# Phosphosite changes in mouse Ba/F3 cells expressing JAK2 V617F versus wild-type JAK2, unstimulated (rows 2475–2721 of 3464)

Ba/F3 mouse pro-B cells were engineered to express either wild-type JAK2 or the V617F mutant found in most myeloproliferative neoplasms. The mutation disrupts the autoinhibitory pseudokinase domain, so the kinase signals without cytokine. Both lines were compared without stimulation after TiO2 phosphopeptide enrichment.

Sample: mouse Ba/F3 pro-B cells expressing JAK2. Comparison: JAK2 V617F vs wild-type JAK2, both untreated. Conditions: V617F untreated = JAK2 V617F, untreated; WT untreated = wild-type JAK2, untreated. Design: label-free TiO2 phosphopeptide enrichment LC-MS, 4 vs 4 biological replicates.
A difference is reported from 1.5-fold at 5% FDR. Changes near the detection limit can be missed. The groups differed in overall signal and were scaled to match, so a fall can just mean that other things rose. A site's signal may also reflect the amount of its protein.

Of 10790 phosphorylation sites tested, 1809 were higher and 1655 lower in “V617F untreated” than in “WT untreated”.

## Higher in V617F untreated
Top2b S1563 [Q64511] — 1.9×, 4/4 agree, q=0.04
Svil S857 [Q8K4L3] — 1.9×, 4/4 agree, q=0.01
Srsf2 S208 [Q62093] — 1.9×, 4/4 agree, q=0.002
Nup188 S1719 [Q6ZQH8] — 1.9×, 4/4 agree, q=0.001
Fryl S1982 [F8VQ05] — 1.9×, 4/4 agree, q=0.04
Ripor1 S22 [Q68FE6] — 1.9×, 3/3 agree, q=0.03
Iws1 S211 [Q8C1D8] — 1.9×, 4/4 agree, q=0.009
Als2 S477 [Q920R0] — 1.9×, 4/4 agree, q=0.004
Srrm1 S461 [Q52KI8] — 1.9×, 4/4 agree, q=0.006
Hivep1 S1030 [Q03172] — 1.9×, 4/4 agree, q=0.005
Uri1 S241 and/or S242 [Q3TLD5] — 1.9×, 2/2 agree, q=0.05
Zfc3h1 S955 [B2RT41] — 1.9×, 2/2 agree, q=0.05
Zeb1 S31 and/or S33 [Q64318] — 1.9×, 4/4 agree, q=0.02
Cenpu S106 [Q8C4M7] — 1.9×, 4/4 agree, q=0.004
Trim28 S784 [Q62318] — 1.9×, 4/4 agree, q=0.008
Jak3 S17 [Q62137] — 1.9×, 4/4 agree, q=0.008
Mki67 S1306 and/or T1307 [E9PVX6] — 1.9×, 4/4 agree, q=0.03
Ranbp3 S146 [Q9CT10] — 1.9×, 4/4 agree, q=0.02
Mdc1 S1128 and/or T1132 [Q5PSV9] — 1.9×, 4/4 agree, q=0.02
Usp42 S1234 [B2RQC2] — 1.9×, 4/4 agree, q=0.01
Rictor S1234 [Q6QI06] — 1.9×, 4/4 agree, q=0.05
Scaf11 S855 [E9PZM7] — 1.9×, 4/4 agree, q=0.03
Trim24 S812 [Q64127] — 1.9×, 4/4 agree, q=0.05
Helz S1642 [Q6DFV5] — 1.9×, 4/4 agree, q=0.007
Atrx S1909 [Q61687] — 1.9×, 4/4 agree, q=0.05
Srrm1 S463 [Q52KI8] — 1.9×, 4/4 agree, q=0.006
Ahctf1 S1138 [Q8CJF7] — 1.9×, 4/4 agree, q=0.03
Asap1 S858 [Q9QWY8] — 1.9×, 4/4 agree, q=0.001
Rbm14 S256 [Q8C2Q3] — 1.9×, 4/4 agree, q=0.02
Gbf1 S1791 [Q6DFZ1] — 1.9×, 3/3 agree, q=0.02
Zfpm1 T495 [O35615] — 1.9×, 4/4 agree, q=0.002
Ddx42 S185 [Q810A7] — 1.9×, 3/3 agree, q=0.03
Nop56 S566 [Q9D6Z1] — 1.9×, 4/4 agree, q=0.03
Nop56 S567 [Q9D6Z1] — 1.9×, 4/4 agree, q=0.03
Arfgef1 S394 [G3X9K3] — 1.9×, 4/4 agree, q=0.01
Acbd5 Y75 and/or Y78 [Q5XG73] — 1.9×, 2/2 agree, q=0.04
Pxn S83 [Q8VI36] — 1.9×, 4/4 agree, q=0.02
Hmgn1 S84 [P18608] — 1.9×, 4/4 agree, q=0.006
Ulk1 S450 [O70405] — 1.9×, 4/4 agree, q=0.03
Dkc1 T485 [Q9ESX5] — 1.9×, 4/4 agree, q=0.004
Nfkb1 S452 [P25799] — 1.9×, 4/4 agree, q=0.003
Bod1l T655 and/or S656 and/or T657 [E9Q6J5] — 1.9×, 3/3 agree, q=0.03
Wac S525 [Q924H7] — 1.9×, 3/3 agree, q=0.04
Cenpf S827 [E9Q3P4] — 1.9×, 4/4 agree, q=0.005
Scaf4 S154 [Q7TSH6] — 1.9×, 4/4 agree, q=0.003
Rybp S127 [Q8CCI5] — 1.9×, 4/4 agree, q=0.006
Atrx S719 [Q61687] — 1.9×, 2/2 agree, q=0.03
Lst1 S71 [O08843] — 1.9×, 4/4 agree, q=0.005
Asap1 S732 [Q9QWY8] — 1.9×, 4/4 agree, q=0.02
Taf6 S532 [Q62311] — 1.9×, 4/4 agree, q=0.005
Ccdc88b S441 [Q4QRL3] — 1.9×, 4/4 agree, q=0.003
Mki67 S2257 [E9PVX6] — 1.9×, 4/4 agree, q=0.05
Ncapd2 S589 [Q8K2Z4] — 1.9×, 4/4 agree, q=0.03
Tagln2 S163 [Q9WVA4] — 1.9×, 4/4 agree, q=0.02
Sec22b S137 [O08547] — 1.9×, 4/4 agree, q=0.01
Srrm2 S1688 [Q8BTI8] — 1.9×, 4/4 agree, q=0.01
Zcchc8 S601 [Q9CYA6] — 1.9×, 4/4 agree, q=0.01
Zc3hc1 S340 [Q80YV2] — 1.9×, 4/4 agree, q=0.01
Hlcs S124 [Q920N2] — 1.9×, 4/4 agree, q=0.03
Xrn2 S501 [Q9DBR1] — 1.9×, 4/4 agree, q=0.003
Ncor1 S1997 [Q60974] — 1.9×, 3/3 agree, q=0.007
Klhl26 S13 [Q8BGY4] — 1.9×, 4/4 agree, q=0.005
Flna S1084 [Q8BTM8] — 1.9×, 4/4 agree, q=0.02
Srrm2 S2062 [Q8BTI8] — 1.9×, 4/4 agree, q=0.02
Srsf6 S299 [Q3TWW8] — 1.9×, 4/4 agree, q=0.003
Tab2 S450 [Q99K90] — 1.9×, 3/3 agree, q=0.04
Hsp90b1 S306 [P08113] — 1.9×, 4/4 agree, q=0.005
Kif15 S568 [Q6P9L6] — 1.9×, 4/4 agree, q=0.05
Gphn S200 [Q8BUV3] — 1.9×, 2/2 agree, q=0.03
Baz2a S1383 [Q91YE5] — 1.9×, 4/4 agree, q=0.04
Rad23b T155 [P54728] — 1.9×, 4/4 agree, q=0.005
Mprip S225 [P97434] — 1.9×, 3/3 agree, q=0.01
Stk10 T950 [O55098] — 1.9×, 4/4 agree, q=0.05
Srrm2 S1225 [Q8BTI8] — 1.9×, 4/4 agree, q=0.04
Usp24 S2558 [B1AY13] — 1.9×, 3/3 agree, q=0.02
Lats1 S463 [Q8BYR2] — 1.9×, 2/2 agree, q=0.02
Brca1 S504 [P48754] — 1.9×, 4/4 agree, q=0.003
Npm1 S216 [Q61937] — 1.9×, 4/4 agree, q=0.003
Zfpm1 S500 [O35615] — 1.9×, 4/4 agree, q=0.009
Ercc6l2 S917 and/or S920 [Q9JIM3] — 1.9×, 2/2 agree, q=0.03
Phf21a T453 [Q6ZPK0] — 1.9×, 4/4 agree, q=0.008
Tcf3 S507 [P15806] — 1.9×, 3/3 agree, q=0.02
Slx4 S922 [Q6P1D7] — 1.9×, 4/4 agree, q=0.01
Bysl S166 [O54825] — 1.9×, 4/4 agree, q=0.008
Crtc3 S391 and/or S396 [Q91X84] — 1.9×, 4/4 agree, q=0.01
Cpox S101 [P36552] — 1.9×, 4/4 agree, q=0.03
Narf S35 [Q9CYQ7] — 1.9×, 4/4 agree, q=0.006
Add1 T610 [Q9QYC0] — 1.9×, 4/4 agree, q=0.001
Pimreg S128 [Q8BFY7] — 1.9×, 4/4 agree, q=0.01
Rb1 S605 [P13405] — 1.9×, 4/4 agree, q=0.01
Phf3 S660 [B2RQG2] — 1.8×, 4/4 agree, q=0.02
Rock1 S1105 [P70335] — 1.8×, 4/4 agree, q=0.004
Stx17 S288 [Q9D0I4] — 1.8×, 4/4 agree, q=0.03
Mki67 S498 [E9PVX6] — 1.8×, 4/4 agree, q=0.03
Mki67 S2934 [E9PVX6] — 1.8×, 4/4 agree, q=0.01
Atxn2l S496 [Q7TQH0] — 1.8×, 4/4 agree, q=0.007
Mki67 S1000 [E9PVX6] — 1.8×, 3/3 agree, q=0.006
Ercc6l S1021 [Q8BHK9] — 1.8×, 4/4 agree, q=0.003
Rnf149 S344 [Q3U2C5] — 1.8×, 4/4 agree, q=0.02
Exosc9 S393 and/or S395 [Q9JHI7] — 1.8×, 4/4 agree, q=0.01
Ncor1 S1207 [Q60974] — 1.8×, 3/3 agree, q=0.03
Atm S1895 [Q62388] — 1.8×, 4/4 agree, q=0.005
Zfpm1 S497 [O35615] — 1.8×, 4/4 agree, q=0.001
Rcsd1 S333 [Q3UZA1] — 1.8×, 4/4 agree, q=0.004
Irs2 S303 [P81122] — 1.8×, 3/3 agree, q=0.009
Ddi2 S121 [A2ADY9] — 1.8×, 2/2 agree, q=0.03
Arid4b S675 [A2CG63] — 1.8×, 4/4 agree, q=0.002
Bod1l S236 [E9Q6J5] — 1.8×, 4/4 agree, q=0.003
Slx4 S926 and/or S940 [Q6P1D7] — 1.8×, 4/4 agree, q=0.04
Mfap3 S319 [Q922T2] — 1.8×, 4/4 agree, q=0.01
Parg S297 [O88622] — 1.8×, 4/4 agree, q=0.02
Tprn S297 and/or T300 [A2AI08] — 1.8×, 4/4 agree, q=0.003
Hsp90aa1 S252 [P07901] — 1.8×, 4/4 agree, q=0.003
Prrc2b S562 [Q7TPM1] — 1.8×, 4/4 agree, q=0.02
Foxk1 S243 [P42128] — 1.8×, 4/4 agree, q=0.004
Arfgef1 S1550 [G3X9K3] — 1.8×, 3/3 agree, q=0.03
Brwd1 S1812 [Q921C3] — 1.8×, 4/4 agree, q=0.02
Huwe1 S2918 [Q7TMY8] — 1.8×, 3/3 agree, q=0.01
Cenpu S6 and/or S10 [Q8C4M7] — 1.8×, 4/4 agree, q=0.008
Atxn1 S213 [P54254] — 1.8×, 4/4 agree, q=0.006
Xrn2 S499 [Q9DBR1] — 1.8×, 4/4 agree, q=0.004
Sqstm1 T272 [Q64337] — 1.8×, 4/4 agree, q=0.009
Clspn S424 [Q80YR7] — 1.8×, 4/4 agree, q=0.005
Tsc22d4 S189 [Q9EQN3] — 1.8×, 4/4 agree, q=0.002

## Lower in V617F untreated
Efr3a S692 [Q8BG67] — 1.9×, 4/4 agree, q=0.005
Tp53 S389 [P02340] — 1.9×, 3/3 agree, q=0.02
Phb2 S91 [O35129] — 1.9×, 3/3 agree, q=0.02
Dmrta1 S468 [Q8CFG4] — 1.9×, 4/4 agree, q=0.002
Pcm1 S119 [Q9R0L6] — 1.9×, 4/4 agree, q=0.003
Frmd8 S24 [Q3UFK8] — 1.9×, 4/4 agree, q=0.04
Myo9b S1113 [Q9QY06] — 1.9×, 4/4 agree, q=0.03
Mcph1 S358 [Q7TT79] — 1.9×, 4/4 agree, q=0.02
Srrm2 T1467 [Q8BTI8] — 1.9×, 4/4 agree, q=0.003
Osbp S349 [Q3B7Z2] — 1.9×, 4/4 agree, q=0.003
Mis18bp1 S212 [Q80WQ8] — 1.9×, 2/2 agree, q=0.03
Psen1 T370 [P49769] — 1.9×, 4/4 agree, q=0.004
Ints12 S127 [Q9D168] — 1.9×, 2/2 agree, q=0.02
Ppp1r18 S208 [Q8BQ30] — 1.9×, 2/2 agree, q=0.04
Ddx5 S6 [Q61656] — 1.9×, 4/4 agree, q=0.03
Hycc1 S453 [Q6P9N1] — 1.9×, 3/3 agree, q=0.04
Chd3 S649 [B1AR17] — 1.9×, 4/4 agree, q=0.003
Tra2a S96 [Q6PFR5] — 1.9×, 4/4 agree, q=0.03
Bod1l S3010 [E9Q6J5] — 1.9×, 4/4 agree, q=0.02
Lmnb1 T5 [P14733] — 1.9×, 4/4 agree, q=0.001
Rbmxl1 S186 [Q91VM5] — 1.9×, 3/3 agree, q=0.01
Zbtb38 S741 [Q3LR78] — 1.9×, 4/4 agree, q=0.009
Mia2 S1228 [Q91ZV0] — 1.9×, 4/4 agree, q=0.02
Add1 S600 [Q9QYC0] — 1.9×, 4/4 agree, q=0.04
Nolc1 T600 [E9Q5C9] — 1.9×, 4/4 agree, q=0.01
Eif3h S183 [Q91WK2] — 1.9×, 4/4 agree, q=0.007
Cdkn1b S178 [P46414] — 1.9×, 4/4 agree, q=0.01
Pdia6 S428 [Q922R8] — 1.9×, 4/4 agree, q=0.04
Nherf1 S286 [P70441] — 1.9×, 4/4 agree, q=0.02
Atp8a1 S29 [P70704] — 1.9×, 4/4 agree, q=0.008
Nolc1 S585 [E9Q5C9] — 1.9×, 3/3 agree, q=0.02
Rasa3 S830 [Q60790] — 1.9×, 3/3 agree, q=0.02
Srsf6 S316 [Q3TWW8] — 1.9×, 4/4 agree, q=0.003
Brca1 S1150 [P48754] — 1.9×, 3/3 agree, q=0.01
Plekho2 S395 [Q8K124] — 1.9×, 4/4 agree, q=0.01
Mfap3 S274 [Q922T2] — 1.9×, 3/3 agree, q=0.03
Jmjd1c S471 [Q69ZK6] — 1.9×, 4/4 agree, q=0.03
Slc3a2 S2 [P10852] — 1.9×, 4/4 agree, q=0.005
Leo1 S179 [Q5XJE5] — 1.9×, 4/4 agree, q=0.007
Tmcc1 S134 [Q69ZZ6] — 1.9×, 4/4 agree, q=0.01
Tiam1 S298 [Q60610] — 1.9×, 4/4 agree, q=0.02
Htatsf1 S705 [Q8BGC0] — 1.9×, 4/4 agree, q=0.008
Tbc1d10b S664 [Q8BHL3] — 1.9×, 4/4 agree, q=0.003
Usp14 S393 [Q9JMA1] — 1.9×, 4/4 agree, q=0.03
Oxsr1 S359 [Q6P9R2] — 1.9×, 3/3 agree, q=0.03
Usp6nl S389 [Q80XC3] — 1.9×, 4/4 agree, q=0.009
Mylk S935 [Q6PDN3] — 1.9×, 4/4 agree, q=0.03
Cds2 S32 [Q99L43] — 1.9×, 4/4 agree, q=0.003
Baz2b S1437 [A2AUY4] — 1.9×, 4/4 agree, q=0.02
Tom1 S405 [O88746] — 1.9×, 4/4 agree, q=0.004
Tjp2 S968 [Q9Z0U1] — 1.9×, 4/4 agree, q=0.005
Zc3h18 S114 [Q0P678] — 1.9×, 3/3 agree, q=0.03
Sf3b1 S129 [Q99NB9] — 1.9×, 3/3 agree, q=0.02
Mllt6 S370 [B1AR09] — 1.9×, 4/4 agree, q=0.002
Csnk1g2 S347 [Q8BVP5] — 1.9×, 2/2 agree, q=0.03
Bap1 S292 [Q99PU7] — 1.9×, 4/4 agree, q=0.02
Yeats2 T477 [Q3TUF7] — 1.9×, 4/4 agree, q=0.04
Ikzf2 T372 [P81183] — 1.9×, 3/3 agree, q=0.01
Nolc1 S640 [E9Q5C9] — 1.9×, 2/2 agree, q=0.03
Gpatch8 S753 [A2A6A1] — 1.9×, 3/3 agree, q=0.02
Inpp5j S171 [P59644] — 1.9×, 2/2 agree, q=0.02
Madd S819 [Q80U28] — 1.9×, 4/4 agree, q=0.008
Ythdc1 S120 [E9Q5K9] — 1.9×, 4/4 agree, q=0.05
Micall1 S494 [Q8BGT6] — 1.9×, 3/3 agree, q=0.03
Lrba S1245 [Q9ESE1] — 1.9×, 2/2 agree, q=0.04
Nol8 S870 and/or S872 [Q3UHX0] — 1.9×, 4/4 agree, q=0.01
Ofd1 S664 [Q80Z25] — 1.9×, 2/2 agree, q=0.01
Septin9 S80 [Q80UG5] — 1.9×, 4/4 agree, q=0.02
Cep170 S829 [Q6A065] — 1.9×, 4/4 agree, q=0.01
Arrb2 S361 [Q91YI4] — 1.9×, 4/4 agree, q=0.03
Rere S642 [Q80TZ9] — 1.9×, 2/2 agree, q=0.02
Gapvd1 S964 [Q6PAR5] — 1.9×, 2/2 agree, q=0.03
Pcf11 S1518 [G3X9Z4] — 1.9×, 4/4 agree, q=0.01
Tcof1 S1303 [O08784] — 1.9×, 4/4 agree, q=0.005
Tfe3 S560 and/or S561 [Q64092] — 1.9×, 2/2 agree, q=0.03
Sap30bp S113 [Q02614] — 1.9×, 4/4 agree, q=0.04
Lpin1 S285 [Q91ZP3] — 1.9×, 2/2 agree, q=0.03
Dclre1a S534 [Q9JIC3] — 1.9×, 4/4 agree, q=0.003
Csnk1g3 S346 [Q8C4X2] — 1.9×, 3/3 agree, q=0.01
Tjp3 S111 [Q9QXY1] — 1.9×, 3/3 agree, q=0.02
Mettl3 S50 [Q8C3P7] — 1.9×, 4/4 agree, q=0.003
Apbb1ip S531 [Q8R5A3] — 1.8×, 3/3 agree, q=0.006
Sltm S906 [Q8CH25] — 1.8×, 4/4 agree, q=0.02
Tbc1d5 S546 [Q80XQ2] — 1.8×, 3/3 agree, q=0.02
Tmem154 S110 [Q8C4Q9] — 1.8×, 4/4 agree, q=0.004
Taf3 S229 [Q5HZG4] — 1.8×, 4/4 agree, q=0.002
Gpatch8 S451 [A2A6A1] — 1.8×, 4/4 agree, q=0.01
Plcl2 S1114 [Q8K394] — 1.8×, 4/4 agree, q=0.01
Psmd9 S2 [Q9CR00] — 1.8×, 4/4 agree, q=0.01
Set S160 [Q9EQU5] — 1.8×, 4/4 agree, q=0.02
Ccm2 S393 [Q8K2Y9] — 1.8×, 4/4 agree, q=0.03
Lsm11 S15 [Q8BUV6] — 1.8×, 4/4 agree, q=0.01
Cdhr5 S753 [Q8VHF2] — 1.8×, 2/2 agree, q=0.05
Tcp11l2 S50 [Q8K1H7] — 1.8×, 4/4 agree, q=0.05
Akap13 T941 [E9Q394] — 1.8×, 4/4 agree, q=0.02
Rbmxl1 S349 [Q91VM5] — 1.8×, 3/3 agree, q=0.005
Pdlim5 S137 [Q8CI51] — 1.8×, 2/2 agree, q=0.02
Serbp1 S234 [Q9CY58] — 1.8×, 4/4 agree, q=0.05
Tbc1d1 S231 [Q60949] — 1.8×, 4/4 agree, q=0.02
Eif4g1 S1211 [Q6NZJ6] — 1.8×, 4/4 agree, q=0.02
Fam53c S232 [Q8BXQ8] — 1.8×, 4/4 agree, q=0.006
Rapgef6 S1093 [Q5NCJ0] — 1.8×, 3/3 agree, q=0.01
Kdm6a S1061 [O70546] — 1.8×, 4/4 agree, q=0.05
Pura S255 [P42669] — 1.8×, 3/3 agree, q=0.03
Rere T593 [Q80TZ9] — 1.8×, 4/4 agree, q=0.006
Brms1l S197 [Q3U1T3] — 1.8×, 4/4 agree, q=0.02
Fam53c S234 [Q8BXQ8] — 1.8×, 4/4 agree, q=0.007
Mical1 S777 [Q8VDP3] — 1.8×, 4/4 agree, q=0.02
Khsrp S60 [Q3U0V1] — 1.8×, 4/4 agree, q=0.03
Nav1 S145 [Q8CH77] — 1.8×, 4/4 agree, q=0.04
Rpl31 S98 [P62900] — 1.8×, 4/4 agree, q=0.02
Ttc7a S678 [Q8BGB2] — 1.8×, 4/4 agree, q=0.03
Spns3 T511 [Q9D232] — 1.8×, 4/4 agree, q=0.008
Arhgap45 S23 [Q3TBD2] — 1.8×, 4/4 agree, q=0.005
Rsbn1 S80 [Q80T69] — 1.8×, 3/3 agree, q=0.02
Ppp1r2 S122 [Q9DCL8] — 1.8×, 4/4 agree, q=0.008
Atn1 S103 [O35126] — 1.8×, 3/3 agree, q=0.03
Bptf S228 [A2A654] — 1.8×, 4/4 agree, q=0.002
Safb S623 [D3YXK2] — 1.8×, 4/4 agree, q=0.002
Pcnx3 S287 [Q8VI59] — 1.8×, 2/2 agree, q=0.04
Nek1 S997 [P51954] — 1.8×, 4/4 agree, q=0.006
Stim2 S518 [P83093] — 1.8×, 4/4 agree, q=0.003
Ankhd1 S1678 [E9PUR0] — 1.8×, 4/4 agree, q=0.007